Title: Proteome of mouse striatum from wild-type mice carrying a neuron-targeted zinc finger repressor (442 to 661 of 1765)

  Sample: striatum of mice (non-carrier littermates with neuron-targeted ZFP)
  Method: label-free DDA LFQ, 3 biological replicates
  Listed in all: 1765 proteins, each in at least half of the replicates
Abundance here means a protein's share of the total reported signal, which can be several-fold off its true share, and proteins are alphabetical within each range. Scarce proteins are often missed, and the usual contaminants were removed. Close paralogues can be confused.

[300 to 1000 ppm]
{"gene name": "Add3", "protein name": "Gamma-adducin"}
{"gene name": "Ahcy", "protein name": "Adenosylhomocysteinase"}
{"gene name": "Aimp1", "protein name": "Aminoacyl tRNA synthase complex-interacting multifunctional protein 1"}
{"gene name": "Aldh1a1", "protein name": "Aldehyde dehydrogenase 1A1"}
{"gene name": "Ankrd63", "protein name": "Ankyrin repeat domain-containing protein 63"}
{"gene name": "Anks1b", "protein name": "Ankyrin repeat and sterile alpha motif domain-containing protein 1B"}
{"gene name": "Anxa5", "protein name": "Annexin A5"}
{"gene name": "Ap1b1", "protein name": "AP-1 complex subunit beta-1"}
{"gene name": "Arhgdia", "protein name": "Rho GDP-dissociation inhibitor 1"}
{"gene name": "Atcay", "protein name": "Caytaxin"}
{"gene name": "Atp5me", "protein name": "ATP synthase F(0) complex subunit e, mitochondrial"}
{"gene name": "Atp5pf", "protein name": "ATP synthase peripheral stalk subunit F6, mitochondrial"}
{"gene name": "Atp6v0d1", "protein name": "V-type proton ATPase subunit d 1"}
{"gene name": "Atp6v1f", "protein name": "V-type proton ATPase subunit F"}
{"gene name": "Atp6v1h", "protein name": "V-type proton ATPase subunit H"}
{"gene name": "Camkv", "protein name": "CaM kinase-like vesicle-associated protein"}
{"gene name": "Cbr1", "protein name": "Carbonyl reductase [NADPH] 1"}
{"gene name": "Cct2", "protein name": "T-complex protein 1 subunit beta"}
{"gene name": "Cct6a", "protein name": "T-complex protein 1 subunit zeta"}
{"gene name": "Cct8", "protein name": "T-complex protein 1 subunit theta"}
{"gene name": "Cotl1", "protein name": "Coactosin-like protein"}
{"gene name": "Ctnna2", "protein name": "Catenin alpha-2"}
{"gene name": "Cyrib", "protein name": "CYFIP-related Rac1 interactor B"}
{"gene name": "Dbn1", "protein name": "Drebrin"}
{"gene name": "Dbnl", "protein name": "Drebrin-like protein"}
{"gene name": "Dgkb", "protein name": "Diacylglycerol kinase beta"}
{"gene name": "Dnajc5", "protein name": "DnaJ homolog subfamily C member 5"}
{"gene name": "Dnm3", "protein name": "Dynamin-3"}
{"gene name": "Dpysl4", "protein name": "Dihydropyrimidinase-related protein 4"}
{"gene name": "Dync1h1", "protein name": "Cytoplasmic dynein 1 heavy chain 1"}
{"gene name": "Eef1g", "protein name": "Elongation factor 1-gamma"}
{"gene name": "Eef2", "protein name": "Elongation factor 2"}
{"gene name": "Ehd3", "protein name": "EH domain-containing protein 3"}
{"gene name": "Eif4a1", "protein name": "Eukaryotic initiation factor 4A-I"}
{"gene name": "Eif4b", "protein name": "Eukaryotic translation initiation factor 4B"}
{"gene name": "Eif5a/Eif5a2", "protein name": "Eukaryotic translation initiation factor 5A-1"}
{"gene name": "Epb41l2", "protein name": "Band 4.1-like protein 2"}
{"gene name": "Erh", "protein name": "Enhancer of rudimentary homolog"}
{"gene name": "Etfb", "protein name": "Electron transfer flavoprotein subunit beta"}
{"gene name": "Fau", "protein name": "Ubiquitin-like FUBI-ribosomal protein eS30 fusion protein"}
{"gene name": "Gabra1", "protein name": "Gamma-aminobutyric acid receptor subunit alpha-1"}
{"gene name": "Gad2", "protein name": "Glutamate decarboxylase 2"}
{"gene name": "Gpd2", "protein name": "Glycerol-3-phosphate dehydrogenase, mitochondrial"}
{"gene name": "Gphn", "protein name": "Gephyrin"}
{"gene name": "Gpm6b", "protein name": "Neuronal membrane glycoprotein M6-b"}
{"gene name": "Grhpr", "protein name": "Glyoxylate reductase/hydroxypyruvate reductase"}
{"gene name": "Gria2", "protein name": "Glutamate receptor 2"}
{"gene name": "Gsk3b", "protein name": "Glycogen synthase kinase-3 beta"}
{"gene name": "Hapln1", "protein name": "Hyaluronan and proteoglycan link protein 1"}
{"gene name": "Hnrnpd", "protein name": "Heterogeneous nuclear ribonucleoprotein D0"}
{"gene name": "Hnrnpl", "protein name": "Heterogeneous nuclear ribonucleoprotein L"}
{"gene name": "Hras", "protein name": "GTPase HRas"}
{"gene name": "Idh3g", "protein name": "Isocitrate dehydrogenase [NAD] subunit gamma 1, mitochondrial"}
{"gene name": "Kcnab2", "protein name": "Voltage-gated potassium channel subunit beta-2"}
{"gene name": "Kpnb1", "protein name": "Importin subunit beta-1"}
{"gene name": "L1cam", "protein name": "Neural cell adhesion molecule L1"}
{"gene name": "Lap3", "protein name": "Cytosol aminopeptidase"}
{"gene name": "Lin7a", "protein name": "Protein lin-7 homolog A"}
{"gene name": "Matr3", "protein name": "Matrin-3"}
{"gene name": "Me3", "protein name": "NADP-dependent malic enzyme, mitochondrial"}
{"gene name": "Micos10", "protein name": "MICOS complex subunit Mic10"}
{"gene name": "Mtch2", "protein name": "Mitochondrial carrier homolog 2"}
{"gene name": "Myl6", "protein name": "Myosin light polypeptide 6"}
{"gene name": "Myo5a", "protein name": "Unconventional myosin-Va"}
{"gene name": "Ndufa12", "protein name": "NADH dehydrogenase [ubiquinone] 1 alpha subcomplex subunit 12"}
{"gene name": "Ndufa9", "protein name": "NADH dehydrogenase [ubiquinone] 1 alpha subcomplex subunit 9, mitochondrial"}
{"gene name": "Ndufb2", "protein name": "NADH dehydrogenase [ubiquinone] 1 beta subcomplex subunit 2, mitochondrial"}
{"gene name": "Ndufb6", "protein name": "NADH dehydrogenase [ubiquinone] 1 beta subcomplex subunit 6"}
{"gene name": "Ndufs4", "protein name": "NADH dehydrogenase [ubiquinone] iron-sulfur protein 4, mitochondrial"}
{"gene name": "Ndufs8", "protein name": "NADH dehydrogenase [ubiquinone] iron-sulfur protein 8, mitochondrial"}
{"gene name": "Ngef", "protein name": "Ephexin-1"}
{"gene name": "Nipsnap1", "protein name": "Protein NipSnap homolog 1"}
{"gene name": "Nipsnap2", "protein name": "Protein NipSnap homolog 2"}
{"gene name": "Nsfl1c", "protein name": "NSFL1 cofactor p47"}
{"gene name": "Oxr1", "protein name": "Oxidation resistance protein 1"}
{"gene name": "Pals2", "protein name": "Protein PALS2"}
{"gene name": "Plec", "protein name": "Plectin"}
{"gene name": "Ppid", "protein name": "Peptidyl-prolyl cis-trans isomerase D"}
{"gene name": "Ppp1r2", "protein name": "Protein phosphatase inhibitor 2"}
{"gene name": "Ppp1r7", "protein name": "Protein phosphatase 1 regulatory subunit 7"}
{"gene name": "Praf2", "protein name": "PRA1 family protein 2"}
{"gene name": "Prkce", "protein name": "Protein kinase C epsilon type"}
{"gene name": "Psip1", "protein name": "PC4 and SFRS1-interacting protein"}
{"gene name": "Psma1", "protein name": "Proteasome subunit alpha type-1"}
{"gene name": "Ptpn5", "protein name": "Tyrosine-protein phosphatase non-receptor type 5"}
{"gene name": "Ptprz1", "protein name": "Receptor-type tyrosine-protein phosphatase zeta"}
{"gene name": "Rab1b", "protein name": "Ras-related protein Rab-1B"}
{"gene name": "Rap1a", "protein name": "Ras-related protein Rap-1A"}
{"gene name": "Rpl17", "protein name": "Large ribosomal subunit protein uL22"}
{"gene name": "Rpl18", "protein name": "Large ribosomal subunit protein eL18"}
{"gene name": "Rpl19", "protein name": "Large ribosomal subunit protein eL19"}
{"gene name": "Rpl21", "protein name": "Large ribosomal subunit protein eL21"}
{"gene name": "Rpl23a", "protein name": "Large ribosomal subunit protein uL23"}
{"gene name": "Rpl24", "protein name": "Large ribosomal subunit protein eL24"}
{"gene name": "Rpl27a", "protein name": "Large ribosomal subunit protein uL15"}
{"gene name": "Rpl31", "protein name": "Large ribosomal subunit protein eL31"}
{"gene name": "Rpl34", "protein name": "Large ribosomal subunit protein eL34"}
{"gene name": "Rpl35a", "protein name": "Large ribosomal subunit protein eL33"}
{"gene name": "Rpl39", "protein name": "Large ribosomal subunit protein eL39"}
{"gene name": "Rpl5", "protein name": "Large ribosomal subunit protein uL18"}
{"gene name": "Rpl6", "protein name": "Large ribosomal subunit protein eL6"}
{"gene name": "Rpl7", "protein name": "Large ribosomal subunit protein uL30"}
{"gene name": "Rpl7a", "protein name": "Large ribosomal subunit protein eL8"}
{"gene name": "Rps14", "protein name": "Small ribosomal subunit protein uS11"}
{"gene name": "Rps2", "protein name": "Small ribosomal subunit protein uS5"}
{"gene name": "Rps25", "protein name": "Small ribosomal subunit protein eS25"}
{"gene name": "Rps27", "protein name": "Small ribosomal subunit protein eS27"}
{"gene name": "Rps3a", "protein name": "Small ribosomal subunit protein eS1"}
{"gene name": "Rps4x", "protein name": "Small ribosomal subunit protein eS4"}
{"gene name": "Rps6", "protein name": "Small ribosomal subunit protein eS6"}
{"gene name": "S100b", "protein name": "Protein S100-B"}
{"gene name": "Septin3", "protein name": "Neuronal-specific septin-3"}
{"gene name": "Sfpq", "protein name": "Splicing factor, proline- and glutamine-rich"}
{"gene name": "Slc12a5", "protein name": "Solute carrier family 12 member 5"}
{"gene name": "Snrpd2", "protein name": "Small nuclear ribonucleoprotein Sm D2"}
{"gene name": "Syngap1", "protein name": "Ras/Rap GTPase-activating protein SynGAP"}
{"gene name": "Th", "protein name": "Tyrosine 3-monooxygenase"}
{"gene name": "Ube2v2", "protein name": "Ubiquitin-conjugating enzyme E2 variant 2"}
{"gene name": "Usp5", "protein name": "Ubiquitin carboxyl-terminal hydrolase 5"}
{"gene name": "Wasf1", "protein name": "Actin-binding protein WASF1"}
{"gene name": "Zc2hc1a", "protein name": "Zinc finger C2HC domain-containing protein 1A"}

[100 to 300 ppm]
{"gene name": "Abi1", "protein": "Abl interactor 1"}
{"gene name": "Acot7", "protein": "Cytosolic acyl coenzyme A thioester hydrolase"}
{"gene name": "Actr3", "protein": "Actin-related protein 3"}
{"gene name": "Adam23", "protein": "Disintegrin and metalloproteinase domain-containing protein 23"}
{"gene name": "Afg3l2", "protein": "Mitochondrial inner membrane m-AAA protease component AFG3L2"}
{"gene name": "Ak1", "protein": "Adenylate kinase isoenzyme 1"}
{"gene name": "Asrgl1", "protein": "Isoaspartyl peptidase/L-asparaginase"}
{"gene name": "Ass1", "protein": "Argininosuccinate synthase"}
{"gene name": "Atp2b4", "protein": "Plasma membrane calcium-transporting ATPase 4"}
{"gene name": "Atp6v1d", "protein": "V-type proton ATPase subunit D"}
{"gene name": "Bdh1", "protein": "D-beta-hydroxybutyrate dehydrogenase, mitochondrial"}
{"gene name": "Calb1", "protein": "Calbindin"}
{"gene name": "Camk2g", "protein": "Calcium/calmodulin-dependent protein kinase type II subunit gamma"}
{"gene name": "Caskin1", "protein": "Caskin-1"}
{"gene name": "Cct5", "protein": "T-complex protein 1 subunit epsilon"}
{"gene name": "Cct7", "protein": "T-complex protein 1 subunit eta"}
{"gene name": "Cdh2", "protein": "Cadherin-2"}
{"gene name": "Coro1b", "protein": "Coronin-1B"}
{"gene name": "Cox7a2", "protein": "Cytochrome c oxidase subunit 7A2, mitochondrial"}
{"gene name": "Dclk1", "protein": "Serine/threonine-protein kinase DCLK1"}
{"gene name": "Dctn2", "protein": "Dynactin subunit 2"}
{"gene name": "Dlgap3", "protein": "Disks large-associated protein 3"}
{"gene name": "Dync1i1", "protein": "Cytoplasmic dynein 1 intermediate chain 1"}
{"gene name": "Eef1b", "protein": "Elongation factor 1-beta"}
{"gene name": "Elavl1", "protein": "ELAV-like protein 1"}
{"gene name": "Ensa", "protein": "Alpha-endosulfine"}
{"gene name": "Etfa", "protein": "Electron transfer flavoprotein subunit alpha, mitochondrial"}
{"gene name": "Fasn", "protein": "Fatty acid synthase"}
{"gene name": "Gdap1", "protein": "Ganglioside-induced differentiation-associated protein 1"}
{"gene name": "Gls", "protein": "Glutaminase kidney isoform, mitochondrial"}
{"gene name": "Gnal", "protein": "Guanine nucleotide-binding protein G(olf) subunit alpha"}
{"gene name": "Gng7", "protein": "Guanine nucleotide-binding protein G(I)/G(S)/G(O) subunit gamma-7"}
{"gene name": "Gprc5b", "protein": "G-protein coupled receptor family C group 5 member B"}
{"gene name": "Grb2", "protein": "Growth factor receptor-bound protein 2"}
{"gene name": "Gsn", "protein": "Gelsolin"}
{"gene name": "Gsr", "protein": "Glutathione reductase, mitochondrial"}
{"gene name": "H1-3", "protein": "Histone H1.3"}
{"gene name": "Hepacam", "protein": "Hepatic and glial cell adhesion molecule"}
{"gene name": "Idh1", "protein": "Isocitrate dehydrogenase [NADP] cytoplasmic"}
{"gene name": "Kbtbd11", "protein": "Kelch repeat and BTB domain-containing protein 11"}
{"gene name": "Khdrbs1", "protein": "KH domain-containing, RNA-binding, signal transduction-associated protein 1"}
{"gene name": "Letm1", "protein": "Mitochondrial proton/calcium exchanger protein"}
{"gene name": "Lrrc7", "protein": "Leucine-rich repeat-containing protein 7"}
{"gene name": "Mapk10", "protein": "Mitogen-activated protein kinase 10"}
{"gene name": "Mpc2", "protein": "Mitochondrial pyruvate carrier 2"}
{"gene name": "Mthfd1l", "protein": "Monofunctional C1-tetrahydrofolate synthase, mitochondrial"}
{"gene name": "Napb", "protein": "Beta-soluble NSF attachment protein"}
{"gene name": "Nbea", "protein": "Neurobeachin"}
{"gene name": "Ncald", "protein": "Neurocalcin-delta"}
{"gene name": "Ndufa13", "protein": "NADH dehydrogenase [ubiquinone] 1 alpha subcomplex subunit 13"}
{"gene name": "Ndufs2", "protein": "NADH dehydrogenase [ubiquinone] iron-sulfur protein 2, mitochondrial"}
{"gene name": "Ndufv3", "protein": "NADH dehydrogenase [ubiquinone] flavoprotein 3, mitochondrial"}
{"gene name": "Nherf1", "protein": "Na(+)/H(+) exchange regulatory cofactor NHE-RF1"}
{"gene name": "Ola1", "protein": "Obg-like ATPase 1"}
{"gene name": "Otub1", "protein": "Ubiquitin thioesterase OTUB1"}
{"gene name": "Pabpc1", "protein": "Polyadenylate-binding protein 1"}
{"gene name": "Pcbp2", "protein": "Poly(rC)-binding protein 2"}
{"gene name": "Phactr1", "protein": "Phosphatase and actin regulator 1"}
{"gene name": "Phb2", "protein": "Prohibitin-2"}
{"gene name": "Phyhip", "protein": "Phytanoyl-CoA hydroxylase-interacting protein"}
{"gene name": "Pip4k2a", "protein": "Phosphatidylinositol 5-phosphate 4-kinase type-2 alpha"}
{"gene name": "Pip5k1c", "protein": "Phosphatidylinositol 4-phosphate 5-kinase type-1 gamma"}
{"gene name": "Plcl2", "protein": "Inactive phospholipase C-like protein 2"}
{"gene name": "Ppp2r2a", "protein": "Serine/threonine-protein phosphatase 2A 55 kDa regulatory subunit B alpha isoform"}
{"gene name": "Ptpa", "protein": "Serine/threonine-protein phosphatase 2A activator"}
{"gene name": "Pygb", "protein": "Glycogen phosphorylase, brain form"}
{"gene name": "Rab6b", "protein": "Ras-related protein Rab-6B"}
{"gene name": "Rala", "protein": "Ras-related protein Ral-A"}
{"gene name": "Rhog", "protein": "Rho-related GTP-binding protein RhoG"}
{"gene name": "Rph3a", "protein": "Rabphilin-3A"}
{"gene name": "Rpl10/Rpl10l", "protein": "Large ribosomal subunit protein uL16"}
{"gene name": "Rpl10a", "protein": "Large ribosomal subunit protein uL1"}
{"gene name": "Rpl15", "protein": "Large ribosomal subunit protein eL15"}
{"gene name": "Rpl23", "protein": "Large ribosomal subunit protein uL14"}
{"gene name": "Rps11", "protein": "Small ribosomal subunit protein uS17"}
{"gene name": "Rps15a", "protein": "Small ribosomal subunit protein uS8"}
{"gene name": "Rps20", "protein": "Small ribosomal subunit protein uS10"}
{"gene name": "Rps5", "protein": "Small ribosomal subunit protein uS7"}
{"gene name": "Rps8", "protein": "Small ribosomal subunit protein eS8"}
{"gene name": "Rpsa", "protein": "Small ribosomal subunit protein uS2"}
{"gene name": "Sgip1", "protein": "SH3-containing GRB2-like protein 3-interacting protein 1"}
{"gene name": "Sh3glb2", "protein": "Endophilin-B2"}
{"gene name": "Slc1a3", "protein": "Excitatory amino acid transporter 1"}
{"gene name": "Slc6a1", "protein": "Sodium- and chloride-dependent GABA transporter 1"}
{"gene name": "Sorbs2", "protein": "Sorbin and SH3 domain-containing protein 2"}
{"gene name": "Srsf7", "protein": "Serine/arginine-rich splicing factor 7"}
{"gene name": "St13", "protein": "Hsc70-interacting protein"}
{"gene name": "Stx1a", "protein": "Syntaxin-1A"}
{"gene name": "Sumo2", "protein": "Small ubiquitin-related modifier 2"}
{"gene name": "Syngr3", "protein": "Synaptogyrin-3"}
{"gene name": "Tceal5", "protein": "Transcription elongation factor A protein-like 5"}
{"gene name": "Tcp1", "protein": "T-complex protein 1 subunit alpha"}
{"gene name": "Tecr", "protein": "Very-long-chain enoyl-CoA reductase"}
{"gene name": "Timm10", "protein": "Mitochondrial import inner membrane translocase subunit Tim10"}
{"gene name": "Tom1l2", "protein": "TOM1-like protein 2"}
{"gene name": "Tppp3", "protein": "Tubulin polymerization-promoting protein family member 3"}
{"gene name": "Ube2n", "protein": "Ubiquitin-conjugating enzyme E2 N"}
{"gene name": "Vdac3", "protein": "Non-selective voltage-gated ion channel VDAC3"}
{"gene name": "Wdr37", "protein": "WD repeat-containing protein 37"}